**Wfs1 (Wolframin ER transmembrane glycoprotein), Rattus norvegicus**

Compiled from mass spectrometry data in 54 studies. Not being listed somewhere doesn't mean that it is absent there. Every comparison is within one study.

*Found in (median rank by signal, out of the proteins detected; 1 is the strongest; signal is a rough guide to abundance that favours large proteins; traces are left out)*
• nucleus accumbens	no. 750 of 5900 (2 studies, 730 to 760)
• hippocampus	no. 680 of 4200 (10 studies, middle half 630 to 730)
• neocortex	no. 820 of 3300 (1 study)
• medial amygdala	no. 1000 of 4500 (1 study)
• biotube graft	no. 640 of 1600 (1 study)
• medial prefrontal cortex	no. 1100 of 4500 (1 study)
• frontal cortex	no. 1400 of 5800 (2 studies, 790 to 2000)
• cerebral cortex	no. 1200 of 3900 (1 study)
• cardiomyocyte-neuron co-culture	no. 1100 of 2500 (1 study)
• atrial cardiomyocytes	no. 1500 of 4400 (1 study)
• neurointermediate lobe of pituitary	no. 2000 of 7400 (2 studies, 1700 to 2300)
• brain	no. 1500 of 3300 (5 studies, 590 to 1700)
• right atrium	no. 2100 of 5700 (1 study)
• left atrium	no. 2200 of 5600 (1 study)
• heart left ventricle	no. 1700 of 3400 (3 studies, 1700 to 2400)
• cardiomyocytes	no. 2000 of 4200 (2 studies, 1900 to 2000)
• left ventricle	no. 2500 of 5400 (1 study)
• skeletal muscle	no. 2000 of 3400 (1 study)
• NR8383 cells	no. 2800 of 6000 (1 study)
• primitive heart tube	no. 3100 of 7100 (1 study)
• submandibular gland	no. 2500 of 4700 (1 study)
• INS-1E cells	no. 3800 of 10000 (1 study)
• heart	no. 2600 of 4500 (4 studies, 2000 to 3100)
• right ventricle	no. 2900 of 5300 (1 study)
• spinal cord	no. 3300 of 6700 (2 studies, 2600 to 4100)
• glomerulus	no. 3300 of 6200 (1 study)
• kidney tubules	no. 3300 of 5900 (1 study)
• kidney	no. 3700 of 7600 (2 studies, 3000 to 4400)
• INS-1 cells	no. 3200 of 5000 (1 study)
• cultured neuronal cells	no. 4200 of 6300 (1 study)
• bone marrow mesenchymal stromal cells	no. 4700 of 7300 (1 study)

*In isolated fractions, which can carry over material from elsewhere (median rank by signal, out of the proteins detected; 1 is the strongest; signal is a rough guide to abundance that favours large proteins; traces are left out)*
• hippocampus, synaptoneurosomes	no. 380 of 3800 (1 study)
• brain, synaptic vesicles	no. 410 of 3200 (1 study)
• frontal cortex, synaptosomes	no. 600 of 6700 (1 study)
• hippocampus, synaptosomes	no. 360 of 2100 (1 study)
• INS-1E cells, membranes	no. 1800 of 9300 (1 study)
• L6 myoblasts, membranes	no. 1600 of 6200 (1 study)

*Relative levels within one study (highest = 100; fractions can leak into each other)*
• fractions of INS-1E cells: membranes 100, whole 35, nucleus 19

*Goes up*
• membrane-enriched fraction of rat L6 myoblast cell line differentiated into myotubes; 1 day of differentiation vs undifferentiated myoblasts: 1.4× (n=3)
• membrane-enriched fraction of rat L6 myoblast cell line differentiated into myotubes; 3 days of differentiation vs undifferentiated myoblasts: 1.5× (n=3)
• membrane-enriched fraction of rat L6 myoblast cell line differentiated into myotubes; 7-day myotubes vs undifferentiated myoblasts: 1.5× (n=3)

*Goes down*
• hippocampus of young (1.5-month-old) male rats; NHE6 knockout vs wild type: 1.5× (n=7)
• hippocampus of 8.5-month-old male rats; NHE6 knockout vs wild type: 1.7× (n=7)
• neonatal rat ventricular myocytes in culture; Tbx18 transduction vs GFP transduction: 1.3× (n=5)
• primary cells from DMBA-induced mammary tumours of female Wistar rats, expanded in culture; 3D spheroid culture vs 2D monolayer culture: 1.5× (n=5)

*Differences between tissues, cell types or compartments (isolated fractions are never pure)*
• Rattus norvegicus brain; synaptic vesicle fraction vs synaptosome fraction: 2.6× higher (n=3)
• Rattus norvegicus INS-1E cells; membrane fraction vs total lysate: 2.3× higher (n=3)
• Rattus norvegicus INS-1E cells; nucleus vs total lysate: 1.7× lower (n=3)
• heart tissue of rats; right atrium vs right ventricle: 2.1× higher (n=3)

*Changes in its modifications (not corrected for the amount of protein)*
• S236 phosphorylation (E9PT53): differentiated rat L6 myotubes; DNP vs untreated: 2.6× lower (n=4)
• S236 phosphorylation (E9PT53): differentiated rat L6 myotubes; aripiprazole vs untreated: 2.3× lower (n=4)
• S32 phosphorylation (E9PT53): differentiated rat L6 myotubes; DNP vs untreated: 5.3× lower (n=4)
• S32 phosphorylation (E9PT53): differentiated rat L6 myotubes; aripiprazole vs untreated: 2.7× lower (n=4)
• S32 phosphorylation (E9PT53): differentiated rat L6 myotubes; AICAR and A-769662 vs untreated: 2× lower (n=3)
• S32 phosphorylation (E9PT53): differentiated rat L6 myotubes; thapsigargin vs untreated: 2.2× higher (n=4)